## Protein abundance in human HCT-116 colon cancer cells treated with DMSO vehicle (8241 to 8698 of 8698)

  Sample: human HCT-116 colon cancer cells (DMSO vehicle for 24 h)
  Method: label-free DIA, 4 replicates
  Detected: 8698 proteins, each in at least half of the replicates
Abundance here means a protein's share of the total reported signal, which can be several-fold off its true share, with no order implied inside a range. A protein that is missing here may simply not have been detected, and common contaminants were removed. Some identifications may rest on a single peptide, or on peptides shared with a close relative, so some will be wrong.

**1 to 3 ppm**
  Phospholipase ABHD3 (ABHD3)
  Rho guanine nucleotide exchange factor 19 (ARHGEF19)
  Armadillo repeat-containing X-linked protein 5 (ARMCX5)
  Histone-lysine N-methyltransferase ASH1L (ASH1L)
  BCLAF1 and THRAP3 family member 3 (BCLAF3)
  BEN domain-containing protein 7 (BEND7)
  Cytosolic arginine sensor for mTORC1 subunit 2 (CASTOR2)
  Cyclin-F (CCNF)
  Ceramide kinase (CERK)
  Clusterin-associated protein 1 (CLUAP1)
  Cytochrome c oxidase subunit 7B, mitochondrial (COX7B)
  Cytochrome P450 2U1 (CYP2U1)
  DENN domain-containing protein 4B (DENND4B)
  DET1 homolog (DET1)
  Integral membrane protein DGCR2/IDD (DGCR2)
  Golgi-associated RAB2 interactor protein 6 (GARIN6)
  G-protein-signaling modulator 2 (GPSM2)
  Host cell factor 2 (HCFC2)
  LBH domain-containing protein 1 (LBHD1)
  Leucine-rich repeats and immunoglobulin-like domains protein 2 (LRIG2)
  Low-density lipoprotein receptor-related protein 11 (LRP11)
  Melanoma-associated antigen F1 (MAGEF1)
  Peroxisomal coenzyme A diphosphatase NUDT7 (NUDT7)
  Polycystin-2 (PKD2)
  Putative postmeiotic segregation increased 2-like protein 11 (PMS2P11)
  Protein kinase C eta type (PRKCH/PRKCE)
  Probable RNA-binding protein 18 (RBM18)
  Beta-1,3-N-acetylglucosaminyltransferase radical fringe (RFNG)
  Regulator of G-protein signaling 18 (RGS18)
  E3 ubiquitin-protein ligase SIAH1 (SIAH1)
  Solute carrier family 2, facilitated glucose transporter member 8 (SLC2A8)
  Suppressor of cytokine signaling 2 (SOCS2)
  Striated muscle preferentially expressed protein kinase (SPEG)
  Transcriptional adapter 2-alpha (TADA2A)
  Transmembrane protein 168 (TMEM168)
  Transmembrane protein 50A (TMEM50A)
  Tetraspanin-33 (TSPAN33)
  WW domain-containing oxidoreductase (WWOX)
  Zinc finger and BTB domain-containing protein 45 (ZBTB45)
  Zinc finger protein 670 (ZNF670)
  Zinc finger protein 696 (ZNF696)
  U2 small nuclear ribonucleoprotein auxiliary factor 35 kDa subunit-related protein 1 (ZRSR2P1/ZRSR2)

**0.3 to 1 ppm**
  Disintegrin and metalloproteinase domain-containing protein 22 (ADAM22)
  A disintegrin and metalloproteinase with thrombospondin motifs 7 (ADAMTS7)
  AFG1-like ATPase (AFG1L)
  Agrin (AGRN)
  Anaphase-promoting complex subunit 15 (ANAPC15)
  Ankyrin repeat and IBR domain-containing protein 1 (ANKIB1)
  Ankyrin repeat domain-containing protein 16 (ANKRD16)
  Anthrax toxin receptor 2 (ANTXR2)
  AP-4 complex subunit sigma-1 (AP4S1)
  Gamma-secretase subunit APH-1A (APH1A)
  Ankyrin repeat and SOCS box protein 7 (ASB7)
  Putative Polycomb group protein ASXL2 (ASXL2)
  Autophagy-related protein 2 homolog B (ATG2B)
  Atlastin-1 (ATL1)
  Calcium-transporting ATPase type 2C member 2 (ATP2C2)
  ATPase inhibitor, mitochondrial (ATP5IF1)
  All-trans retinoic acid-induced differentiation factor (ATRAID)
  Axin-2 (AXIN2)
  Beta-secretase 2 (BACE2)
  Bcl-2-binding component 3, isoforms 1/2 (BBC3)
  Bublin coiled-coil protein (BBLN)
  BBSome complex assembly protein BBS10 (BBS10)
  BBSome complex member BBS2 (BBS2)
  Transcription factor TFIIIB component B'' homolog (BDP1)
  Biogenesis of lysosome-related organelles complex 1 subunit 6 (BLOC1S6)
  Bridge-like lipid transfer protein family member 1 (BLTP1)
  Bone morphogenetic protein 4 (BMP4)
  Protein BTG3 (BTG3)
  Uncharacterized protein C11orf52 (C11orf52)
  Uncharacterized protein C12orf60 (C12orf60)
  UPF0547 protein C16orf87 (C16orf87)
  Uncharacterized protein C6orf136 (C6orf136)
  Caspase-10 (CASP10)
  Protein chibby homolog 1 (CBY1)
  Coiled-coil and C2 domain-containing protein 2A (CC2D2A)
  Coiled-coil domain-containing protein 14 (CCDC14)
  Coiled-coil domain-containing protein 28A (CCDC28A)
  Centriole, cilia and spindle-associated protein (CCSAP)
  Serine-rich coiled-coil domain-containing protein 2 (CCSER2)
  Cyclin-dependent kinase 2-associated protein 1 (CDK2AP1)
  Cell migration-inducing and hyaluronan-binding protein (CEMIP)
  Histone H3-like centromeric protein A (CENPA)
  Centrosomal protein of 120 kDa (CEP120)
  Centrosomal protein of 152 kDa (CEP152)
  Centrosomal protein 20 (CEP20)
  Centrosomal protein of 57 kDa (CEP57)
  Centrosomal protein of 72 kDa (CEP72)
  Centrosomal protein of 89 kDa (CEP89)
  Cilia- and flagella-associated protein 45 (CFAP45)
  Cilia- and flagella-associated protein 74 (CFAP74)
  Complement factor D (CFD)
  Cell growth regulator with RING finger domain protein 1 (CGRRF1)
  Neuronal acetylcholine receptor subunit alpha-5 (CHRNA5)
  Centlein (CNTLN)
  Cytochrome c oxidase assembly factor 5 (COA5)
  Cytoplasmic polyadenylation element-binding protein 2 (CPEB2/CPEB3)
  Carboxypeptidase M (CPM)
  Beta-catenin-interacting protein 1 (CTNNBIP1)
  Cortactin-binding protein 2 (CTTNBP2)
  Uncharacterized protein CXorf58 (CXorf58)
  Protein DBF4 homolog A (DBF4)
  D site-binding protein (DBP)
  DNA cross-link repair 1A protein (DCLRE1A)
  DEP domain-containing protein 7 (DEPDC7)
  DEP domain-containing mTOR-interacting protein (DEPTOR)
  Divergent protein kinase domain 1A (DIPK1A)
  DnaJ homolog subfamily C member 22 (DNAJC22)
  Dolichyldiphosphatase 1 (DOLPP1)
  Protein C-mannosyl-transferase DPY19L3 (DPY19L3)
  Dual specificity protein phosphatase 19 (DUSP19)
  Dual specificity protein phosphatase 5 (DUSP5)
  Cytoplasmic dynein 2 light intermediate chain 1 (DYNC2LI1)
  Cilium assembly protein DZIP1 (DZIP1)
  E3 ubiquitin-protein ligase DZIP3 (DZIP3)
  Transcription factor E2F8 (E2F8)
  EEIG family member 2 (EEIG2)
  Ectoderm-neural cortex protein 1 (ENC1)
  Ectonucleotide pyrophosphatase/phosphodiesterase family member 5 (ENPP5)
  Nucleoside diphosphate phosphatase ENTPD5 (ENTPD5)
  Protein EURL homolog (EURL)
  Fatty acid 2-hydroxylase (FA2H)
  Protein FAM193A (FAM193A)
  Protein FAM210A (FAM210A)
  Protein FAM219B (FAM219B)
  Protein FAM222B (FAM222B)
  Fibulin-1 (FBLN1)
  F-box/LRR-repeat protein 4 (FBXL4)
  F-box only protein 41 (FBXO41)
  F-box/WD repeat-containing protein 4 (FBXW4)
  F-box/WD repeat-containing protein 8 (FBXW8)
  F-BAR and double SH3 domains protein 2 (FCHSD2)
  Protein fem-1 homolog A (FEM1A)
  Fibroblast growth factor receptor 1 (FGFR1/FGFR2)
  Protein adenylyltransferase FICD (FICD)
  Formin-like protein 3 (FMNL3/FMNL2)
  Forkhead box protein P4 (FOXP4)
  FSD1-like protein (FSD1L)
  Follistatin-related protein 1 (FSTL1)
  Galactoside alpha-(1,2)-fucosyltransferase 1 (FUT1)
  Glycoprotein integral membrane protein 1 (GINM1)
  Gap junction gamma-1 protein (GJC1)
  Glycosyltransferase 8 domain-containing protein 2 (GLT8D2)
  Guanine nucleotide-binding protein G(z) subunit alpha (GNAZ/GNA11/GNAQ/…)
  RAB6-interacting golgin (GORAB)
  Platelet glycoprotein Ib beta chain (GP1BB)
  G patch domain-containing protein 3 (GPATCH3)
  Glycerol-3-phosphate dehydrogenase [NAD(+)], cytoplasmic (GPD1)
  GRAM domain-containing protein 4 (GRAMD4)
  General transcription factor II-I repeat domain-containing protein 1 (GTF2IRD1)
  Histone H2B type 1-M (H2BC14)
  Very-long-chain (3R)-3-hydroxyacyl-CoA dehydratase 1 (HACD1)
  HUWE1-associated protein modifying stress responses 1 (HAPSTR1)
  Homocysteine-responsive endoplasmic reticulum-resident ubiquitin-like domain member 1 protein (HERPUD1)
  Hexosaminidase D (HEXD)
  Hereditary hemochromatosis protein (HFE)
  Non-histone chromosomal protein HMG-17 (HMGN2)
  Homeobox protein Hox-B13 (HOXB13)
  Homeobox protein Hox-B7 (HOXB7)
  Putative heat shock protein HSP 90-alpha A5 (HSP90AA5P)
  ICOS ligand (ICOSLG)
  Interferon-induced helicase C domain-containing protein 1 (IFIH1)
  Intraflagellar transport protein 57 homolog (IFT57)
  Intraflagellar transport protein 88 homolog (IFT88)
  Insulin-like growth factor-binding protein 6 (IGFBP6)
  Phosphatidylinositol polyphosphate 5-phosphatase type IV (INPP5E)
  Inositol polyphosphate multikinase (IPMK)
  IQ domain-containing protein E (IQCE)
  Interferon regulatory factor 2 (IRF2)
  Iroquois-class homeodomain protein IRX-4 (IRX4)
  KICSTOR complex protein ITFG2 (ITFG2)
  Inositol 1,4,5-trisphosphate receptor-interacting protein-like 1 (ITPRIPL1)
  KATNB1-like protein 1 (KATNBL1)
  BTB/POZ domain-containing protein KCTD18 (KCTD18)
  KICSTOR subunit 2 (KICS2)
  Kinesin-like protein KIFC3 (KIFC3)
  Krueppel-like factor 8 (KLF8)
  Histone-lysine N-methyltransferase 2B (KMT2B)
  Kremen protein 2 (KREMEN2)
  Probable D-lactate dehydrogenase, mitochondrial (LDHD)
  Leptin receptor gene-related protein (LEPROT)
  Phosphatidate phosphatase LPIN1 (LPIN1)
  U7 snRNA-associated Sm-like protein LSm11 (LSM11)
  Transcription factor MafK (MAFK)
  Muscleblind-like protein 3 (MBNL3)
  Multiple C2 and transmembrane domain-containing protein 2 (MCTP2)
  Multiple epidermal growth factor-like domains protein 8 (MEGF8)
  Tyrosine-protein kinase Mer (MERTK)
  Probable methyltransferase-like protein 25 (METTL25)
  Microfibrillar-associated protein 2 (MFAP2)
  Mesoderm induction early response protein 2 (MIER2)
  E3 ubiquitin-protein ligase makorin-1 (MKRN1)
  Protein AF-10 (MLLT10)
  Motile sperm domain-containing protein 3 (MOSPD3)
  Mitochondrial inner membrane protein Mpv17 (MPV17)
  Melanoregulin (MREG)
  Maestro heat-like repeat-containing protein family member 6 (MROH6)
  MSL complex subunit 3 (MSL3)
  Cytochrome c oxidase subunit 3 (MT-CO3)
  Phosphatidylinositol-3,5-bisphosphate 3-phosphatase MTMR8 (MTMR8)
  Myelin transcription factor 1 (MYT1)
  NEDD4-binding protein 3 (N4BP3)
  SOSS complex subunit B1 (NABP2)
  Nebulette (NEBL)
  Serine/threonine-protein kinase Nek2 (NEK2)
  Neogenin (NEO1)
  NELL2-interacting cell ontogeny regulator 1 (NICOL1)
  Nucleoside diphosphate kinase, mitochondrial (NME4)
  Neurogenic locus notch homolog protein 3 (NOTCH3)
  Nuclear receptor subfamily 1 group D member 1 (NR1D1)
  Nuclear receptor subfamily 1 group D member 2 (NR1D2)
  Neurexophilin-4 (NXPH4)
  Overexpressed in colon carcinoma 1 protein (OCC1)
  2-oxoglutarate and iron-dependent oxygenase domain-containing protein 2 (OGFOD2)
  Oligophrenin-1 (OPHN1)
  Ubiquitin thioesterase OTUB2 (OTUB2)
  PACRG-like protein (PACRGL)
  Polycomb group RING finger protein 5 (PCGF5)
  Phosphatidylethanolamine N-methyltransferase (PEMT)
  Peroxisome assembly protein 26 (PEX26)
  Pleckstrin homology-like domain family B member 3 (PHLDB3)
  Phosphatidylinositol N-acetylglucosaminyltransferase subunit H (PIGH)
  N-acetylglucosaminyl-phosphatidylinositol de-N-acetylase (PIGL)
  Phospholipase A and acyltransferase 3 (PLAAT3)
  Zinc finger protein PLAGL2 (PLAGL2)
  Pleckstrin homology domain-containing family A member 4 (PLEKHA4)
  Putative protein PLEKHA9 (PLEKHA8P1/PLEKHA8)
  Pleckstrin homology domain-containing family G member 1 (PLEKHG1)
  Pleckstrin homology domain-containing family G member 5 (PLEKHG5)
  Phospholipid phosphatase 1 (PLPP1)
  Protein phosphatase 1 regulatory subunit 12B (PPP1R12B)
  Histone-lysine N-methyltransferase PRDM16 (PRDM16)
  Protein arginine N-methyltransferase 6 (PRMT6)
  Proline dehydrogenase 1, mitochondrial (PRODH)
  Peroxiredoxin-like 2A (PRXL2A)
  Prostaglandin G/H synthase 1 (PTGS1/PTGS2)
  tRNA pseudouridine synthase Pus10 (PUS10)
  Peroxidasin homolog (PXDN)
  Ras-related protein Rab-24 (RAB24)
  Retinoic acid receptor alpha (RARA)
  Ras association domain-containing protein 3 (RASSF3)
  Ras association domain-containing protein 5 (RASSF5)
  Calcipressin-1 (RCAN1)
  Calcipressin-3 (RCAN3)
  Retroelement silencing factor 1 (RESF1)
  Regulatory factor X-associated protein (RFXAP)
  E3 ubiquitin-protein ligase RNF135 (RNF135)
  E3 ubiquitin-protein ligase RNF166 (RNF166)
  E3 ubiquitin-protein ligase RNF168 (RNF168)
  E3 ubiquitin-protein ligase RNF170 (RNF170)
  E3 ubiquitin-protein ligase RNF185 (RNF185)
  E3 ubiquitin-protein ligase RNF19A (RNF19A)
  E3 ubiquitin-protein ligase RNF6 (RNF6)
  Protein fantom (RPGRIP1L)
  Small ribosomal subunit protein eS4, Y isoform 2 (RPS4Y2)
  Ras-related GTP-binding protein D (RRAGD)
  Ribitol-5-phosphate xylosyltransferase 1 (RXYLT1)
  Store-operated calcium entry-associated regulatory factor (SARAF)
  S phase cyclin A-associated protein in the endoplasmic reticulum (SCAPER)
  Sodium channel and clathrin linker 1 (SCLT1)
  Succinate dehydrogenase assembly factor 2, mitochondrial (SDHAF2)
  Succinate dehydrogenase assembly factor 4, mitochondrial (SDHAF4)
  SEC14-like protein 6 (SEC14L6)
  Sentrin-specific protease 8 (SENP8)
  Small EDRK-rich factor 2 (SERF2)
  SET domain-containing protein 4 (SETD4)
  SH3 and multiple ankyrin repeat domains protein 3 (SHANK3)
  Signal-induced proliferation-associated 1-like protein 2 (SIPA1L2)
  Monocarboxylate transporter 2 (SLC16A7)
  Mitochondrial S-adenosylmethionine carrier protein (SLC25A26)
  Solute carrier family 25 member 35 (SLC25A35)
  Solute carrier family 25 member 44 (SLC25A44)
  Nucleotide sugar transporter SLC35D2 (SLC35D2)
  Zinc transporter ZIP4 (SLC39A4)
  Metal cation symporter ZIP8 (SLC39A8)
  Solute carrier family 41 member 3 (SLC41A3)
  Sodium-dependent neutral amino acid transporter SLC6A17 (SLC6A17)
  Sodium/hydrogen exchanger 7 (SLC9A7)
  SMC5-SMC6 complex localization factor protein 2 (SLF2)
  snRNA-activating protein complex subunit 5 (SNAPC5)
  Sorting nexin-25 (SNX25)
  Transcription factor SOX-13 (SOX13)
  Sperm surface protein Sp17 (SPA17)
  Spermatogenesis-associated protein 13 (SPATA13/ARHGEF4)
  Spermatogenesis-associated protein 2-like protein (SPATA2L)
  Sphingosine kinase 2 (SPHK2)
  Spindlin-4 (SPIN4)
  Signal peptide peptidase-like 2B (SPPL2B)
  SREBP regulating gene protein (SPRING1)
  SPRY domain-containing SOCS box protein 3 (SPSB3)
  Calcium-responsive transactivator (SS18L1)
  STEAP1 protein (STEAP1)
  Stonin-2 (STON2)
  Syntaxin-binding protein 6 (STXBP6)
  Succinyl-CoA:glutarate CoA-transferase (SUGCT)
  Sulfotransferase 1C2 (SULT1C2)
  Synapsin-2 (SYN2)
  Synaptotagmin-10 (SYT10)
  KICSTOR complex protein SZT2 (SZT2)
  TGF-beta-activated kinase 1 and MAP3K7-binding protein 3 (TAB3)
  TBC1 domain family member 25 (TBC1D25)
  Telomerase protein component 1 (TEP1)
  Calcineurin B homologous protein 3 (TESC)
  Transducin-like enhancer protein 2 (TLE2)
  TM2 domain-containing protein 2 (TM2D2)
  Transmembrane protein 127 (TMEM127)
  Transmembrane protein 151A (TMEM151A)
  Endosomal/lysosomal proton channel TMEM175 (TMEM175)
  Transmembrane protein 248 (TMEM248)
  Tumor necrosis factor alpha-induced protein 3 (TNFAIP3)
  Tumor necrosis factor ligand superfamily member 9 (TNFSF9)
  TNFAIP3-interacting protein 2 (TNIP2)
  Tensin-2 (TNS2)
  Protein Tob2 (TOB2)
  Tumor protein p73 (TP73)
  Trafficking protein particle complex subunit 14 (TRAPPC14)
  E3 ubiquitin-protein ligase TRIM8 (TRIM8)
  TMF-regulated nuclear protein 1 (TRNP1)
  Short transient receptor potential channel 4 (TRPC4/TRPC5)
  Thiosulfate sulfurtransferase/rhodanese-like domain-containing protein 2 (TSTD2)
  Tetratricopeptide repeat protein 9A (TTC9)
  Tubulin monoglutamylase TTLL4 (TTLL4)
  Ufm1-specific protease 1 (UFSP1)
  U6 snRNA phosphodiesterase 1 (USB1)
  Ubiquitin carboxyl-terminal hydrolase 30 (USP30)
  Zinc finger and BTB domain-containing protein 6 (ZBTB6)
  Zinc finger and BTB domain-containing protein 8A (ZBTB8A)
  Palmitoyltransferase ZDHHC14 (ZDHHC14)
  Palmitoyltransferase ZDHHC23 (ZDHHC23)
  Probable palmitoyltransferase ZDHHC24 (ZDHHC24)
  Zinc finger homeobox protein 3 (ZFHX3)
  Zinc finger protein 1 homolog (ZFP1)
  mRNA decay activator protein ZFP36 (ZFP36)
  Zinc finger protein ZFPM1 (ZFPM1)
  5'-3' DNA helicase ZGRF1 (ZGRF1)
  Zinc finger matrin-type protein 3 (ZMAT3)
  Zinc finger protein 100 (ZNF100)
  Zinc finger protein 101 (ZNF101)
  Zinc finger protein 189 (ZNF189)
  Zinc finger protein 197 (ZNF197)
  Zinc finger protein 214 (ZNF214)
  Zinc finger protein 227 (ZNF227)
  Zinc finger protein 239 (ZNF239)
  Zinc finger protein 250 (ZNF250)
  Zinc finger protein 276 (ZNF276)
  Zinc finger protein 3 (ZNF3)
  Zinc finger protein 354A (ZNF354A)
  Zinc finger protein 410 (ZNF410)
  Zinc finger protein 446 (ZNF446)
  Zinc finger protein 468 (ZNF468)
  Zinc finger protein 557 (ZNF557)
  Zinc finger protein 584 (ZNF584)
  Zinc finger protein 589 (ZNF589)
  Zinc finger protein 616 (ZNF616)
  Zinc finger protein 624 (ZNF624)
  Zinc finger protein 652 (ZNF652)
  Zinc finger protein 7 (ZNF7)
  Zinc finger protein 707 (ZNF707)
  Zinc finger protein 711 (ZNF711)
  Zinc finger protein 776 (ZNF776)
  Zinc finger protein 8 (ZNF8)
  Zinc finger protein 823 (ZNF823)
  Zinc finger and SCAN domain-containing protein 29 (ZSCAN29)
  Zinc finger SWIM domain-containing protein 1 (ZSWIM1)
  Uncharacterized protein ZSWIM9 (ZSWIM9)

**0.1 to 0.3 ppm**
  Adiponectin receptor protein 1 (ADIPOR1)
  Muellerian-inhibiting factor (AMH)
  Ankyrin repeat and SOCS box protein 8 (ASB8)
  Ankyrin repeat and SOCS box protein 9 (ASB9)
  Protein C19orf12 (C19orf12)
  Complement C1q tumor necrosis factor-related protein 6 (C1QTNF6)
  Synaptic plasticity regulator PANTS (C22orf39)
  Complement C4-B (C4B)
  Carbonic anhydrase-related protein 11 (CA11)
  Calcium-dependent secretion activator 2 (CADPS2)
  CD99 antigen-like protein 2 (CD99L2)
  CDC42 small effector protein 1 (CDC42SE1)
  UMP-CMP kinase 2, mitochondrial (CMPK2)
  Coronin-2B (CORO2B)
  Centrosomal P4.1-associated protein (CPAP)
  Protein crumbs homolog 3 (CRB3)
  Polyprenol dehydrogenase (DHRSX)
  Dickkopf-related protein 1 (DKK1)
  Dynein axonemal assembly factor 4 (DNAAF4)
  Decapping and exoribonuclease protein (DXO)
  Endothelial cell-selective adhesion molecule (ESAM)
  Histone-lysine N-methyltransferase EZH1 (EZH1)
  Filamin-binding LIM protein 1 (FBLIM1)
  Ferry endosomal RAB5 effector complex subunit 3 (FERRY3)
  FUN14 domain-containing protein 1 (FUNDC1)
  Beta-1,3-galactosyl-O-glycosyl-glycoprotein beta-1,6-N-acetylglucosaminyltransferase (GCNT1)
  High mobility group nucleosome-binding domain-containing protein 4 (HMGN4)
  BLOC-3 complex member HPS1 (HPS1)
  Heparan sulfate glucosamine 3-O-sulfotransferase 1 (HS3ST1)
  X-linked interleukin-1 receptor accessory protein-like 2 (IL1RAPL2)
  Janus kinase and microtubule-interacting protein 3 (JAKMIP3)
  Bifunctional peptidase and arginyl-hydroxylase JMJD5 (KDM8)
  U7 snRNA-associated Sm-like protein LSm10 (LSM10)
  Melanoma-associated antigen 2 (MAGEA2)
  Protein AF-17 (MLLT6)
  Myb/SANT-like DNA-binding domain-containing protein 3 (MSANTD3)
  Methionine-R-sulfoxide reductase B3 (MSRB3)
  Bifunctional methylenetetrahydrofolate dehydrogenase/cyclohydrolase 2, mitochondrial (MTHFD2L)
  Nuclear apoptosis-inducing factor 1 (NAIF1)
  Neurocalcin-delta (NCALD)
  Oxidative stress-responsive serine-rich protein 1 (OSER1)
  Phosphoprotein associated with glycosphingolipid-enriched microdomains 1 (PAG1)
  3',5'-cyclic-AMP phosphodiesterase 4B (PDE4B)
  Profilin-3 (PFN3)
  Pleckstrin homology-like domain family A member 3 (PHLDA3)
  POC1 centriolar protein homolog B (POC1B)
  Peroxisome proliferator-activated receptor gamma (PPARG/PPARD)
  RB-associated KRAB zinc finger protein (RBAK)
  E3 ubiquitin-protein ligase RNF130 (RNF130)
  E3 ubiquitin-protein ligase RNF26 (RNF26)
  Reticulon-4 receptor (RTN4R)
  Protein transport protein Sec61 subunit alpha isoform 2 (SEC61A2)
  Sialic acid-binding Ig-like lectin 10 (SIGLEC10)
  Ski-like protein (SKIL)
  Sodium/bile acid cotransporter 4 (SLC10A4)
  Zinc transporter SLC39A7 (SLC39A7)
  Zinc transporter ZIP9 (SLC39A9)
  Essential MCU regulator, mitochondrial (SMDT1)
  Small integral membrane protein 1 (SMIM1)
  Spermatogenesis-associated protein 2 (SPATA2)
  Synaptopodin (SYNPO)
  Transforming growth factor beta-1-induced transcript 1 protein (TGFB1I1)
  Transmembrane protein 120A (TMEM120A)
  Transmembrane protein 40 (TMEM40)
  Ubiquitin-ribosomal protein eL40 fusion protein (UBA52)
  Zinc finger BED domain-containing protein 6 (ZBED6)
  Zinc finger and BTB domain-containing protein 17 (ZBTB17)
  Zinc finger protein 160 (ZNF160)
  Zinc finger protein 19 (ZNF19)
  Zinc finger protein 226 (ZNF226)
  Zinc finger protein 286A (ZNF286A)
  Zinc finger protein 296 (ZNF296)
  Zinc finger protein 358 (ZNF358)
  Zinc finger protein 623 (ZNF623)
  Zinc finger protein 765 (ZNF765)
  Zinc finger protein 839 (ZNF839)

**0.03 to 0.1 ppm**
  Manganese-dependent ADP-ribose/CDP-alcohol diphosphatase (ADPRM)
  BCL2/adenovirus E1B 19 kDa protein-interacting protein 3-like (BNIP3L)
  CDAN1-interacting nuclease 1 (CDIN1)
  Battenin (CLN3)
  CKLF-like MARVEL transmembrane domain-containing protein 4 (CMTM4)
  Ephrin-B2 (EFNB2)
  GRB10-interacting GYF protein 1 (GIGYF1)
  Lipoyl amidotransferase LIPT1, mitochondrial (LIPT1)
  Lysyl oxidase homolog 2 (LOXL2)
  Maturin (MTURN)
  Myocardial zonula adherens protein (MYZAP)
  Beta-soluble NSF attachment protein (NAPB)
  NTF2-related export protein 2 (NXT2/NXT1)
  Obscurin-like protein 1 (OBSL1)
  Glucosaminyl-phosphatidylinositol-acyltransferase PIGW (PIGW)
  E3 ubiquitin-protein transferase RMND5B (RMND5B)